DDX41 (RNA helicase), Sus scrofa

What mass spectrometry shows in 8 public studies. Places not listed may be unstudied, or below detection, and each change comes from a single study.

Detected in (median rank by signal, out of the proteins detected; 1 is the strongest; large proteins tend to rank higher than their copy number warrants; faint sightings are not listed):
- granulosa cells; rank 2100 of 3100 (1 study)
- anterior pituitary cells; rank 3100 of 6400 (1 study)
- pancreatic ductal organoids; rank 3600 of 8300 (1 study)
- pancreas; rank 3600 of 6500 (2 studies, 3400 to 3800)
- lung; rank 3100 of 4600 (1 study)
- lung; rank 3600 of 6100 (1 study)
- endometrium; rank 3500 of 5100 (1 study)